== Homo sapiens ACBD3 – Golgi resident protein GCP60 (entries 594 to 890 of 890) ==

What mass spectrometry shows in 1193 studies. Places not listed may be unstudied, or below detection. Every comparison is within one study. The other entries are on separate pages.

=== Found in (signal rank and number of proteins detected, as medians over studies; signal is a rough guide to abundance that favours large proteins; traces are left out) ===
PEO1 cells — rank 2500 of 6300 (1 study)
MKL-1 cells (Homo sapiens with Merkel cell polyomavirus) — rank 2000 of 3900 (1 study)
NCI-H2030 cells — rank 2400 of 5600 (2 studies, 2100 to 2700)
neutrophils — rank 1800 of 3100 (4 studies, 1700 to 1900)
WaGa cells (Homo sapiens with Merkel cell polyomavirus) — rank 2100 of 4200 (1 study)
PLB-985 cells — rank 2500 of 5900 (1 study)
IGROV1 cells — rank 2300 of 5200 (1 study)
kidney organoids — rank 2100 of 4200 (1 study)
LN-229 cells — rank 1700 of 2900 (1 study)
QBI-293 cells — rank 2700 of 7000 (1 study)
iPS cells — rank 2000 of 3800 (4 studies, 1800 to 2400)
92-1 cells — rank 1800 of 2900 (1 study)
glioblastoma stem cells — rank 1900 of 3400 (1 study)
EOL-1 cells — rank 2500 of 5900 (1 study)
pluripotent stem cell-derived neurons — rank 2100 of 4100 (1 study)
ES-2 cells — rank 2300 of 4800 (1 study)
H1975 cells — rank 1800 of 3000 (1 study)
AGS cells — rank 2400 of 5300 (3 studies, 1800 to 2500)
CHLA-266 cells — rank 1700 of 2700 (1 study)
head and neck squamous cell carcinoma tumor — rank 3200 of 9200 (1 study)
CD4+CCR6+ T cells — rank 2300 of 5000 (1 study)
UM-UC-3 cells — rank 2100 of 4100 (2 studies, 1700 to 2600)
WPMY-1 cells — rank 1800 of 3100 (1 study)
SK-MEL-147 cells — rank 3000 of 8000 (1 study)
amniotic fluid cells — rank 1700 of 2700 (1 study)
right atrium — rank 2400 of 5200 (2 studies, 1900 to 3000)
epithelial cells — rank 1800 of 2900 (1 study)
UT-7 cells — rank 2600 of 5900 (1 study)
SK-MEL-239 cells — rank 2300 of 4700 (1 study)
embryoid bodies — rank 2900 of 7200 (1 study)
Kasumi-1 cells — rank 2300 of 4500 (3 studies, 1400 to 2900)
BEAS-2B cells — rank 2400 of 5200 (2 studies, 1800 to 3000)
glioblastoma tumor — rank 1900 of 3100 (1 study)
BE(2)-C cells — rank 2500 of 5400 (2 studies, 2100 to 2900)
LX-2 cells — rank 2900 of 7300 (2 studies, 2600 to 3200)
stem cell-derived cardiomyocyte aggregates — rank 2100 of 4000 (1 study)
blood neutrophils — rank 2200 of 4000 (6 studies, 1100 to 2800)
TEX cells — rank 2800 of 6800 (1 study)
myocardium — rank 2700 of 6000 (1 study)
medulloblastoma — rank 3000 of 7700 (2 studies, 1900 to 4100)
HL-60 cells — rank 2600 of 5500 (4 studies, 1500 to 2600)
iPSC-derived cardiomyocyte differentiation culture — rank 2300 of 4400 (1 study)
hematopoietic stem cells — rank 2000 of 3500 (1 study)
HEL92.1.7 cells — rank 2600 of 5800 (1 study)
sonicate fluid — rank 1800 of 2700 (1 study)
HGEK-16 gingival keratinocytes — rank 1900 of 3100 (1 study)
fibroblastic foci — rank 1800 of 2700 (1 study)
CD34+ bone marrow cells — rank 2200 of 4100 (1 study)
C3A cells — rank 2000 of 3400 (1 study)
HGEK-16 gingival keratinocytes (Homo sapiens with Aggregatibacter aphrophilus with Aggregatibacter actinomycetemcomitans) — rank 2000 of 3300 (1 study)
skeletal muscle — rank 2100 of 3500 (2 studies, 1300 to 2900)
B cells — rank 1900 of 2900 (3 studies, 1300 to 2400)
LUHMES cells — rank 2400 of 4700 (2 studies, 2300 to 2600)
intermediate monocytes — rank 2300 of 4100 (1 study)
Burkitt lymphoma tumor — rank 2500 of 4900 (1 study)
T2 cells — rank 2400 of 4700 (1 study)
left ventricle myocardium — rank 1900 of 2800 (1 study)
left ventricle — rank 2800 of 6200 (3 studies, 1700 to 2800)
monocyte-derived mature dendritic cells (Homo sapiens with Human alphaherpesvirus 1) — rank 2200 of 3900 (1 study)
monocytes (Homo sapiens with Zika virus) — rank 1900 of 2800 (1 study)
endometrium — rank 2300 of 4000 (1 study)
ChiPS4 cells — rank 2200 of 3900 (1 study)
HSMM-C3 cells — rank 2300 of 4100 (1 study)
differentiated neurons — rank 2000 of 3200 (1 study)
Ishikawa cells — rank 2700 of 5400 (2 studies, 2400 to 2900)
urinary bladder — rank 2500 of 4600 (1 study)
HGEK-16 gingival keratinocytes (Homo sapiens with Aggregatibacter actinomycetemcomitans) — rank 2100 of 3300 (1 study)
143B cells — rank 2500 of 4500 (1 study)
CD34+ hematopoietic stem/progenitor cells — rank 3100 of 7000 (1 study)
SK-HEP-1 cells — rank 2200 of 3600 (1 study)
Purkinje cells — rank 2200 of 3400 (1 study)
LGG275 astrocytoma cells — rank 2700 of 5300 (1 study)
iPSC-derived podocytes — rank 2200 of 3400 (1 study)
MOLT-4 cells — rank 2800 of 5600 (2 studies)
BLM cells — rank 3300 of 7700 (1 study)
hepatocyte spheroids — rank 2100 of 3200 (3 studies, 1800 to 2200)
imBMEP-A cells — rank 2200 of 3500 (1 study)
MUTZ-3 cells — rank 2500 of 4200 (1 study)
lung microvascular endothelial cells — rank 2600 of 4600 (1 study)
interventricular septum — rank 2800 of 5400 (1 study)
naive T cells — rank 2800 of 5400 (1 study)
CD8+ CAR-T cells — rank 3100 of 6400 (1 study)
HaCaT cells (Homo sapiens with Human alphaherpesvirus 1) — rank 2900 of 5800 (1 study)
CuFi-5 cells — rank 2300 of 3700 (1 study)
right atrial appendage — rank 2400 of 3900 (1 study)
teratoma — rank 2200 of 3400 (1 study)
bladder cancer cell lines — rank 2700 of 4900 (1 study)
hippocampal graft (Homo sapiens with Mus musculus) — rank 3400 of 7600 (1 study)
sperm — rank 3200 of 6800 (2 studies, 2500 to 3900)
thoracic aorta — rank 3300 of 6800 (1 study)
diffuse intrinsic pontine glioma cells — rank 2300 of 3300 (1 study)
left atrium — rank 2900 of 5300 (1 study)
patient-derived glioblastoma cells — rank 2600 of 4100 (1 study)
cerebellum — rank 2500 of 3800 (1 study)
MDA-MB-231-LM2 cells — rank 3000 of 5600 (1 study)
brain organoids (Homo sapiens with Oropouche virus) — rank 2900 of 5200 (1 study)
high-grade glioma — rank 2800 of 4600 (1 study)
femoral artery — rank 2500 of 3600 (1 study)
SW480 and SW620 cells — rank 2500 of 3700 (1 study)
heart — rank 2700 of 4200 (1 study)
HEL cells — rank 3100 of 5500 (1 study)
MEG-01 cells — rank 3700 of 7300 (2 studies, 3200 to 4200)
skull — rank 3100 of 5100 (1 study)
stem cell-derived islets — rank 3000 of 4700 (1 study)
prefrontal cortex — rank 4100 of 8500 (1 study)
perirhinal cortex — rank 3100 of 4900 (1 study)
anterior lens capsule — rank 3300 of 5500 (1 study)
carotid atherosclerotic plaque — rank 3000 of 4400 (1 study)
VL-17A cells — rank 3500 of 6100 (1 study)
entorhinal cortex — rank 3100 of 4800 (1 study)
hippocampus — rank 3300 of 5300 (1 study)
H9 embryonic stem cells — rank 3100 of 4600 (1 study)
vertebra — rank 3500 of 5700 (1 study)
CA1 region of hippocampus — rank 3300 of 5300 (1 study)
brain — rank 3500 of 5700 (2 studies, 2900 to 4100)
medulloblastoma tumor — rank 4200 of 8300 (1 study)
cerebral cortex — rank 3700 of 6200 (2 studies, 3100 to 4400)
telencephalic organoids — rank 4000 of 5900 (1 study)

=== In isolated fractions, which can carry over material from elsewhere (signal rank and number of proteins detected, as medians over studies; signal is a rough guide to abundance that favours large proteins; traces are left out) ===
A549 cells, early endosomes (Homo sapiens with Influenza A virus) — rank 600 of 7400 (1 study)
MOLM-13 cells, mitochondria — rank 340 of 2100 (1 study)
fibroblasts, cytosol — rank 620 of 6100 (1 study)
fibroblasts, cytosol (Homo sapiens with Murine respirovirus) — rank 660 of 5900 (1 study)
HEK293 cells, cytosol — rank 730 of 3500 (1 study)
HEK293F cells, microsomes — rank 750 of 3500 (1 study)
HEK293 cells, soluble fraction — rank 840 of 4300 (1 study)
Huh7 cells, cytoplasm — rank 1000 of 5700 (1 study)
rhabdomyosarcoma cells, membranes — rank 960 of 4500 (1 study)
MDA-MB-231 cells, cytosol — rank 930 of 4200 (1 study)
plasma cells, cell surface — rank 860 of 3500 (1 study)
HEK293T cells, microsomes — rank 1200 of 6400 (1 study)
MDA-MB-231 cells, membranes — rank 960 of 4300 (1 study)
engineered vascular tissue, soluble extract — rank 1300 of 8100 (1 study)
fibroblasts, mitochondria-enriched membranes — rank 830 of 3100 (1 study)
engineered vascular tissue, ECM-enriched extract (guanidine) — rank 1400 of 7800 (1 study)
HEK293F cells, cytosol — rank 860 of 2900 (1 study)
LS1034 cells, culture medium — rank 1200 of 5700 (1 study)
K562 cells, lysosomes — rank 1000 of 3700 (1 study)
HEK293F cells, cytoplasm — rank 1400 of 5700 (1 study)
foreskin fibroblasts, cytoplasm — rank 1400 of 5900 (1 study)
A549 cells, late endosomes (Homo sapiens with Influenza A virus) — rank 1600 of 7200 (1 study)
IMR-90 cells, insoluble fraction — rank 1900 of 7300 (1 study)

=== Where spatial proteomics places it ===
cytosol (UniProt gives Golgi and mitochondrion) — NCI-H2009 cells, SGBS preadipocytes, THP-1 cells, CFBE41o- cells, A549 cells

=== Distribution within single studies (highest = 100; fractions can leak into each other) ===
HCC1419 cells 100, MDA-MB-157 cells 90, T47D cells 87, HCC38 cells 82, down to CAL-51 cells 53
hepatic stellate cells 100, liver sinusoidal endothelial cells 56, hepatocytes 46, Kupffer cells 30
foreskin fibroblasts 100, induced pluripotent stem cells 47, embryoid bodies 39
foreskin fibroblasts 100, embryonic stem cells 59, embryoid bodies 57
OCI-AML2 cells 100, Mono-Mac-6 cells 80, THP-1 cells 74, ML-2 cells 73, down to HEL92.1.7 cells 38
TT cells 100, SU.86.86 cells 72, KYSE-270 cells 54, COR-L24 cells 44
fractions of trophectoderm stem cells: whole 100, nanovesicles 12
SK-N-AS cells 100, HEK293T cells 84, CAL-33 cells 54, Jurkat cells 41
HEK293T cells 100, RPE1 cells 69, HCT116 cells 53, U2OS cells 48
SNU-387 cells 100, SNU-182 cells 88, Huh7 cells 74, PLC/PRF/5 cells 60, down to HLE cells 38
MCF7 cells 100, NCI-H1975 cells 81, SK-MEL-2 cells 79, A431 cells 72, down to BLM cells 47
SNU-387 cells 100, SNU-182 cells 89, Huh7 cells 75, PLC/PRF/5 cells 61, down to HLE cells 38
OVSAHO cells 100, CaOV3 cells 96, A2780 cells 81, KURAMOCHI cells 79, down to IGROV1 cells 49
fractions of neural stem cells: cytosol 100, whole 85, nucleus 34
fractions of HEK293T cells: whole 100, microsomes 80, REEP5-positive ER membrane vesicles 51
fractions of MDA-MB-231 cells: large extracellular vesicles 100, small extracellular vesicles 67, blebbisomes 36, motile vesicles 26

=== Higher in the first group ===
actinomycin D + nutlin-3a vs untreated — human A549 lung carcinoma cells (lysate) — 2.2-fold (n=3)
NS1 G184R vs NS1 G184 virus (dsRNA-binding mutant, F103/M106 background) — human A549 cells — 1.6-fold (n=6)
triple-negative breast tumor vs matched adjacent non-tumor tissue — surgically resected breast tissue from patients with triple-negative breast cancer — 2.1-fold (n=9)
cortical organoids (IDMA medium) vs undifferentiated iPSCs — 10-week cortical organoids differentiated from human induced pluripotent stem cells vs human induced pluripotent stem cells (UCLiOO017-A-1 line) — 1.7-fold (n=3)
Barrett's esophagus vs normal esophagus — esophageal biopsies from humans — 2.1-fold (n=5)
Httex1 72Q vs Httex1 16Q — urea-soluble insoluble fraction of human HEK293 cells transfected with huntingtin exon 1 constructs — 19-fold (n=3)
chronic heat stress 39 °C for 4 days vs 37 °C, Hsp90α knockout — human HEK293T cells — 1.6-fold (n=3)
AIFM1 knockout vs wild type — AIFM1 complex size-exclusion fractions (100-200 kDa) of lysates from human HEK293T cells — quantified only in AIFM1 KO (n=4)
LYSET knockout vs wild type — lysosomes purified from human HEK293T cells — 2.9-fold (n=3)
MARCHF6 knockout vs non-targeting control — human HEK293T cells — 1.4-fold (n=3)
day 12 of hepatogenic differentiation vs day 0 undifferentiated — human induced pluripotent stem cells undergoing hepatogenic differentiation — 2-fold (n=4)
day 12 of HC3X differentiation vs day 0 undifferentiated — human induced pluripotent stem cells undergoing hepatogenic differentiation — 1.9-fold (n=4)
day 20 of HC3X differentiation vs day 0 undifferentiated — human induced pluripotent stem cells undergoing hepatogenic differentiation — 1.6-fold (n=4)
ionizing radiation-induced senescence vs proliferating cells — human hTERT RPE-1 retinal pigment epithelial cells — 1.6-fold (n=4)
induced hepatocytes vs iPSCs, both control — induced hepatocytes differentiated from human iPSCs in culture vs human induced pluripotent stem cells — 2.4-fold (n=5)
Crohn's disease vs healthy control — intestinal biopsies (ileum or colon) from newly diagnosed, treatment-naive patients and healthy controls — 1.9-fold (n=67)
day 60 vs day 5 of maturation, wild type — human iPSC-derived cardiomyocytes — 7.5-fold (n=3)
iPSC-derived endothelial cells (day 21) vs undifferentiated iPSCs — human iPSC-derived endothelial cells vs human induced pluripotent stem cells — 2.3-fold (n=3)
day 17 of differentiation vs day 0 — human induced pluripotent stem cells differentiated into keratinocytes in culture — 2.2-fold (n=5)
day 4 of differentiation vs day 0 iPSCs — human Ff-I01 iPSCs differentiated into hepatocyte-like cells in 2D culture — 1.6-fold (n=2)
day 7 of differentiation vs day 0 iPSCs — human Ff-I01 iPSCs differentiated into hepatocyte-like cells in 2D culture — 1.6-fold (n=3)
day 9 of differentiation vs day 0 iPSCs — human Ff-I01 iPSCs differentiated into hepatocyte-like cells in 2D culture — 1.5-fold (n=3)
day 11 of differentiation vs day 0 iPSCs — human Ff-I01 iPSCs differentiated into hepatocyte-like cells in 2D culture — 1.9-fold (n=3); this study has 3 more such comparisons
10-fold excess cysteine vs complete medium (24 h) — human K562 cells — 1.6-fold (n=4)
hypoxia (1% O2, 48 h) vs normoxia at day 20 — iPSC-derived kidney organoids at day 20 of differentiation — 1.7-fold (n=4)
hepatocellular carcinoma tumor vs adjacent non-tumor tissue — liver tissue from patients with hepatocellular carcinoma — 2.6-fold (n=124)
lymphocyte-rich hepatocellular carcinoma vs adjacent normal tissue — formalin-fixed paraffin-embedded liver tissue from patients with hepatocellular carcinoma — 2.1-fold (n=13)
hepatocellular carcinoma tumor vs adjacent non-tumorous liver — immune cell-depleted cell pellets (tumor, hepatocyte and stromal cells) from liver tissue of patients with hepatocellular carcinoma — 1.6-fold (n=29)
severe alcohol-related hepatitis vs healthy liver — RIPA-soluble protein fraction of human liver tissue — 1.5-fold (n=11)
10 nM R1881 vs ethanol vehicle — human LNCaP cells grown in charcoal-stripped serum medium — 1.5-fold (n=3)
lung tumor vs normal tumor-adjacent tissue — lung tissue of non-small cell lung cancer patients — 1.6-fold (n=25)
TGF-β1 (10 days) vs untreated — human MCF10A cells — 2-fold (n=2)
palbociclib (7 days) vs DMSO, in serum-containing medium — human MDA-MB-231 breast cancer cells — 1.4-fold (n=2)
palbociclib (7 days) vs DMSO, serum-free medium for the last 24 h — human MDA-MB-231 breast cancer cells — 1.4-fold (n=3)
100 nM crenolanib vs DMSO control — extracellular vesicles secreted by human MOLM-14 acute myeloid leukemia cells — 1.5-fold (n=3)
10 nM crenolanib plus 50 nM HPI-1 vs DMSO control — extracellular vesicles secreted by human MOLM-14 acute myeloid leukemia cells — 1.4-fold (n=3)
TGFb1 (20 ng/ml, 5 h) vs untreated, both with SETDB1 knockdown — conditioned medium of immortalized Duchenne muscular dystrophy human myotubes — 1.8-fold (n=3)
JWJ-01-306 (5 days) vs DMSO — human pancreatic ductal adenocarcinoma cells — 1.6-fold (n=3)
day 59 duct-like organoids vs day 13 pancreatic progenitors — pancreatic cells differentiated in vitro from human embryonic stem cell line HUES8 — 1.6-fold (n=3)
retinoic acid (7 days) vs vehicle — human SH-SY5Y neuroblastoma cells — 1.8-fold (n=3)
hypoxia vs normoxia, both at pH 6.4 — human SW1222 colorectal cancer cells — 1.6-fold (n=3)
acidic pH 6.4 vs pH 7.4, both in hypoxia — human SW1222 colorectal cancer cells — 1.6-fold (n=3)
CPSF6 knockdown vs non-silencing control, both at 39 °C — human U-2 OS osteosarcoma cells — 1.5-fold (n=4)

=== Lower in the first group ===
5 µM cvxIAA (3 h) vs DMSO (3 h) — human A431 Sac1-degron cells — 2.4-fold (n=3)
RTCB knockout vs non-targeting control, both pre-treated with interferon alpha — human A549 lung adenocarcinoma cells pre-treated with interferon alpha — 1.6-fold (n=4)
HIV-1 and SARS-CoV-2 co-infection vs mock — primary human brain astrocytes cultured from healthy cortical tissue — 1.4-fold (n=3)
EBV infection (4 days) vs uninfected — primary B cells isolated from human peripheral blood and cultured — 1.3-fold (n=3)
TNT10 nanotube surface vs untreated titanium scaffold — human bone marrow mesenchymal stem cells (hBMSCs) cultured on porous Ti-6Al-4V scaffolds for 24 h — 3.4-fold (n=3)
c9+FTLD-TDP vs healthy control — brain tissue from human donors — 1.6-fold (n=10)
eosinophilic esophagitis vs healthy control — esophageal epithelial biopsies from adults — 1.7-fold (n=10)
HNF4A DNA-binding domain deletion vs wild type, at day 9 — hepatic progenitor cells (day 9 of differentiation) derived from human embryonic stem cells — 2.2-fold (n=4)
day 1 vs day 0 of neuronal differentiation — H9 human embryonic stem cells differentiating into induced neurons by NGN2 induction — 1.3-fold (n=2)
day 2 vs day 0 of neuronal differentiation — H9 human embryonic stem cells differentiating into induced neurons by NGN2 induction — 1.5-fold (n=2)
day 4 vs day 0 of neuronal differentiation — H9 human embryonic stem cells differentiating into induced neurons by NGN2 induction — 1.6-fold (n=2)
day 6 vs day 0 of neuronal differentiation — H9 human embryonic stem cells differentiating into induced neurons by NGN2 induction — 1.4-fold (n=2); this study has 4 more such comparisons
iPSC 201B7 vs parental dermal fibroblasts — human induced pluripotent stem cells 201B7 vs human dermal fibroblasts HDF1388 in culture — 2.2-fold (n=3)
chronic BRAF-inhibitor resistant vs parental, both DMSO-treated — human K029A melanoma cells — 1.4-fold (n=3)
formalin-fixed paraffin-embedded vs fresh frozen preservation — WHO grade I meningioma tumour tissue from patients — 1.7-fold (n=8)
COX4I1 sgRNA vs control sgRNA — mitochondria isolated from human MOLM-13 Cas9-expressing leukemia cells — 1.3-fold (n=3)
pancreatoblastoma vs normal — formalin-fixed paraffin-embedded pancreas tissue from people — 1.8-fold (n=9)
pancreatoblastoma vs acinar cell carcinoma — formalin-fixed paraffin-embedded pancreas tissue from people — 2.1-fold (n=10)

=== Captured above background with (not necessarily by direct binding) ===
CAR-BirA BioID vs control construct — streptavidin pull-downs from human 16HBE bronchial epithelial cells — 19-fold (n=4)
mycBirA*-Rab11a vs mycBirA* alone — streptavidin pull-downs from human A2780 ovarian cancer cells expressing mycBirA* — quantified only in Rab11a (n=4)
mycBirA*-Rab25 vs mycBirA* alone — streptavidin pull-downs from human A2780 ovarian cancer cells expressing mycBirA* — quantified only in Rab25 (n=4)
TurboID-KCNK3 pull-down vs YFP or empty-vector control — streptavidin pull-downs of biotinylated proteins from human cells expressing TurboID constructs — 2.4-fold (n=4)
APEX-KCNK3 pull-down vs YFP or empty-vector control — streptavidin pull-downs of biotinylated proteins from human cells expressing APEX constructs — quantified only in APEX-KCNK3 (n=3)
APEX2-ILK induced vs not induced — streptavidin pull-downs of BN2-labeled proteins from human cells with doxycycline-inducible APEX2-ILK — quantified only in APEX2-ILK (n=3)
HA lysosome IP vs FLAG control IP, both DMSO-treated — lysosome immunoprecipitates (LysoIP, HA-tagged) from patient-derived glioblastoma stem-like cells vs FLAG-tag control immunoprecipitates from patient-derived glioblastoma stem-like cells — 7-fold (n=4)
HA lysosome IP vs FLAG control IP, both mepazine-treated — lysosome immunoprecipitates (LysoIP, HA-tagged) from patient-derived glioblastoma stem-like cells vs FLAG-tag control immunoprecipitates from patient-derived glioblastoma stem-like cells — 16-fold (n=4)
wild-type Sec61b pull-down vs control pull-down — Sec61b pull-downs from human HEK293 cells — quantified only in Sec61b WT (n=2)
wild-type Sec61b pull-down with ER stress-inducing drug vs control pull-down — Sec61b pull-downs from human HEK293 cells — quantified only in Sec61b WT + drug (n=2)
Kir2.1 wild-type BioID vs transmembrane control BioID — BirA*-FLAG bait BioID streptavidin pull-downs from human Flp-In T-REx 293 cells — 5.3-fold (n=3)
Kir2.1 Δ314-315 mutant BioID vs transmembrane control BioID — BirA*-FLAG bait BioID streptavidin pull-downs from human Flp-In T-REx 293 cells — 6.2-fold (n=3)
EPHB6-BirA*-FLAG pull-down vs YFP-BirA*-FLAG control — streptavidin pull-downs from human Flp-In T-REx HEK293 cells expressing BirA* fusion proteins, treated with tetracycline and biotin — 8.1-fold (n=3)
APEX2-CFTR WT pull-down vs non-transfected cells — streptavidin pull-downs of biotinylated proteins from human HEK293 cells — quantified only in APEX2-CFTR WT (n=3)
APEX2-SEC12 vs APEX2 alone, in TECPR2 mutant cells — human 293T cells expressing APEX2 alone or APEX2-tagged ER exit site components — 2.5-fold (n=4)
APEX2-SEC16A vs APEX2 alone, in TECPR2 mutant cells — human 293T cells expressing APEX2 alone or APEX2-tagged ER exit site components — 3.1-fold (n=4)
APEX2-SEC23A vs APEX2 alone, in TECPR2 mutant cells — human 293T cells expressing APEX2 alone or APEX2-tagged ER exit site components — 3-fold (n=4)
APEX2-SEC23B vs APEX2 alone, in TECPR2 mutant cells — human 293T cells expressing APEX2 alone or APEX2-tagged ER exit site components — 2.1-fold (n=4); this study has 2 more such comparisons
NUDT5-3xFlag pull-down vs untagged control pull-down — anti-FLAG pull-downs from human HEK293T cells — 4.5-fold (n=3, technical repeats)
NUDT5 Y74F-3xFlag pull-down vs untagged control pull-down — anti-FLAG pull-downs from human HEK293T cells — 3.1-fold (n=3, technical repeats)
EPHA2-BirA*-FLAG BioID vs YFP-BirA*-FLAG control — streptavidin pull-downs from human HEK293 T-REx cells expressing BirA*-FLAG fusions, induced with tetracycline and treated with biotin — 13-fold (n=3)
Kv1.3-TurboID fusion pull-down vs non-TurboID control pull-down — streptavidin pull-downs of biotinylated proteins from human Jurkat T cells — quantified only in Kv1.3-TurboID (n=3)
APH1A-miniTurbo pull-down vs GFP-miniTurbo, both DMSO — streptavidin pull-downs of miniTurbo proximity labelling in human KBM7 cells — 2.7-fold (n=3)
SCYL1(WT)-BirA vs BirA only — streptavidin pull-downs from human MCF-7 SCYL1 knockout cells expressing BirA fusion proteins — 2.1-fold (n=12)
MCAM-BirA*-HA pull-down vs Lyn11-BirA*-HA pull-down — BioID streptavidin pull-downs from human melanoma cells — 5.2-fold (n=3)
IFNAR1-TurboID vs Lyn11-GFP-TurboID, both with IFN-α2 for 20 min — streptavidin pull-downs of biotinylated proteins from human MRC-5/hTERT lung fibroblasts expressing TurboID fusions — quantified only in IFNAR1 20 min (n=3)
IFNAR1-TurboID vs Lyn11-GFP-TurboID, both with IFN-α2 for 60 min — streptavidin pull-downs of biotinylated proteins from human MRC-5/hTERT lung fibroblasts expressing TurboID fusions — quantified only in IFNAR1 60 min (n=3)
HA-Ub-PA probe pull-down vs no-probe control — anti-HA pull-downs from human SH-SY5Y neuroblastoma cell lysates — 2.3-fold (n=2)
OB-b3 probe (1 µM) vs null probe (20 µM) — biotin-azide Neutravidin pull-downs of photo-crosslinked probe-labelled proteins from human SJSA-1 cells — 2-fold (n=4)
PP-2 probe (5 µM) vs null probe (20 µM) — biotin-azide Neutravidin pull-downs of photo-crosslinked probe-labelled proteins from human SJSA-1 cells — 4.6-fold (n=4)
probe PP-2 vs parent compound without probe — biotin-neutravidin enrichments of photo-crosslinked, clicked proteins from human SJSA-1 osteosarcoma cells — quantified only in probe (n=4)
Rab27a-APEX2 pull-down vs NES-APEX2 pull-down — streptavidin pull-downs of biotinylated proteins from human umbilical vein endothelial cells (HUVEC) — 4.3-fold (n=3)
Rab3b-APEX2 pull-down vs NES-APEX2 pull-down — streptavidin pull-downs of biotinylated proteins from human umbilical vein endothelial cells (HUVEC) — 9.1-fold (n=3)

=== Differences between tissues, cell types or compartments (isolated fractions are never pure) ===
late vs early endosomes, infected without amphotericin B — Homo sapiens A549 cells — 3.1-fold lower (n=3)
membrane/organelle fraction vs cytosol, resting cells — Homo sapiens CD4+ T cells — 2.2-fold higher (n=3)
nucleus vs cytoplasm in mock-infected cells — Homo sapiens cultured cells — 4.7-fold lower (n=4)
fibroblasts vs embryonic stem cells — Homo sapiens — 1.7-fold higher (n=3)
fibroblasts vs iPSCs — Homo sapiens — 2.1-fold higher (n=3)
foreskin fibroblasts vs H9 embryonic stem cells — Homo sapiens — 1.7-fold higher (n=3)
foreskin fibroblasts vs HS980 embryonic stem cells — Homo sapiens — 1.6-fold higher (n=3)
nuclear vs cytoplasmic fraction, mock-infected — Homo sapiens foreskin fibroblasts — 3.8-fold lower (n=3)
microsomes vs cell lysate — human HEK293T cells expressing cleavable epitope-tagged SEC61b — 1.5-fold lower (n=3)
hepatic stellate cells vs hepatocytes — Homo sapiens — 2.3-fold higher (n=3)
MoVes vs small EVs — extracellular vesicles from human MDA-MB-231 breast cancer cells — 2.4-fold lower (n=3)
nucleus vs whole cell input — human neural stem cells — 2.6-fold lower (n=4)
nucleus vs cytosol — human neural stem cells — 3-fold lower (n=4)
hSYN1::dTomato+ neurons vs SOX2::EGFP+ progenitors at day 60 — Homo sapiens — 1.3-fold higher (n=3)
hSYN1::dTomato+ neurons vs SOX2::EGFP+ progenitors at day 90 — Homo sapiens — 1.4-fold higher (n=3)
stroma vs tumor epithelium — Homo sapiens — 4.4-fold lower (n=15)
PC3 vs 22RV1 cells, both vehicle controls in full medium — Homo sapiens — 2.9-fold higher (n=2)
RKO cells vs iPSCs — Homo sapiens — 1.5-fold higher (n=3)
SCC-25 cells vs HSC-6 cells — Homo sapiens — 1.8-fold higher (n=3)
type II vs type I fibers, before training — Homo sapiens skeletal muscle — quantified only in Men type II pre (n=12)
type II vs type I fibers, before training — Homo sapiens skeletal muscle — quantified only in Women type II pre (n=12)
skull vs pelvis — Homo sapiens — 1.8-fold higher (n=15)
extruded nanovesicles vs whole cell lysate — Homo sapiens trophectoderm stem cells — 8.1-fold lower (n=5)
whole adipose tissue vs stromal vascular fraction — Homo sapiens — 1.6-fold lower (n=7)

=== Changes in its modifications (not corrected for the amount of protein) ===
S316 phosphorylation (Q9H3P7): 30 min anti-IgM stimulation vs unstimulated, both with DMSO solvent — human BL-2 Burkitt lymphoma cells — 1.6-fold higher (n=2)
S316 phosphorylation (Q9H3P7): 10% serum (10 min) vs untreated — human ML-1 cells — 1.6-fold higher (n=4)
S316 phosphorylation (Q9H3P7): vvDD-IL2 vaccinia virus infection vs mock — human PANC-1 pancreatic carcinoma cells — 1.4-fold higher (n=4)
S316 phosphorylation (Q9H3P7): okadaic acid vs untreated — human retinal pigment epithelial cells — 3.7-fold higher (n=3)
S344 phosphorylation (Q9H3P7): vvDD-IL2 vaccinia virus infection vs mock — human PANC-1 pancreatic carcinoma cells — 1.8-fold higher (n=4)
S345 phosphorylation (Q9H3P7): vvDD-IL2 vaccinia virus infection vs mock — human PANC-1 pancreatic carcinoma cells — 1.6-fold higher (n=4)
S43 phosphorylation (Q9H3P7): 10% serum (10 min) vs untreated — human cardiac myocytes (HCM) in culture — 1.8-fold higher (n=4)
S43 phosphorylation (Q9H3P7): MRTX1257 (24 h) vs DMSO — human NCI-H358 lung cancer cells — 1.4-fold lower (n=4)
S43 phosphorylation (Q9H3P7): MRTX1257 (24 h) vs DMSO — human MIA PaCa-2 pancreatic cancer cells — 1.7-fold lower (n=4)
S43 phosphorylation (Q9H3P7): differentiated adipocytes (solvent) vs preadipocytes — differentiated human SGBS adipocytes at day 12 vs human SGBS preadipocytes — 3.8-fold lower (n=4)
S43 phosphorylation (Q9H3P7): SCF (8 min) vs untreated — human skin-derived mast cells cultured from skin — 5.5-fold higher (n=3)
S43 phosphorylation (Q9H3P7): SCF (30 min) vs untreated — human skin-derived mast cells cultured from skin — 8.2-fold higher (n=3)
S43 phosphorylation (Q9H3P7): SCF (8 min) vs untreated — human skin-derived mast cells cultured from foreskin tissue — 5.5-fold higher (n=3)
S43 phosphorylation (Q9H3P7): SCF (30 min) vs untreated — human skin-derived mast cells cultured from foreskin tissue — 8.2-fold higher (n=3)
S43 phosphorylation (Q9H3P7): trametinib (1 µM, 2 h) vs DMSO — human WM239a melanoma cells stably expressing BRAF V600E — 2-fold lower (n=4)
S47 phosphorylation (Q9H3P7): 2 µM rosiglitazone vs solvent control — differentiated human SGBS adipocytes at day 12 — 4.6-fold higher (n=4)
S47 phosphorylation (Q9H3P7): differentiated adipocytes (solvent) vs preadipocytes — differentiated human SGBS adipocytes at day 12 vs human SGBS preadipocytes — 10-fold lower (n=4)
S54 phosphorylation (Q9H3P7): DYRK1A(WT)-SFB overexpression vs parental — human RPE-1 retinal pigment epithelial cells — 1.6-fold higher (n=4)
S54 phosphorylation (Q9H3P7): kinase-dead DYRK1A(K188R)-SFB vs wild-type DYRK1A-SFB overexpression — human RPE-1 retinal pigment epithelial cells — 1.5-fold lower (n=4)
T342 phosphorylation (Q9H3P7): vvDD-IL2 vaccinia virus infection vs mock — human PANC-1 pancreatic carcinoma cells — 3.7-fold higher (n=4)
Y492 tyrosine phosphorylation (Q9H3P7): CSK inhibitor (15 min) vs DMSO — human TMD8 B-cell lymphoma cells — 1.6-fold lower (n=3)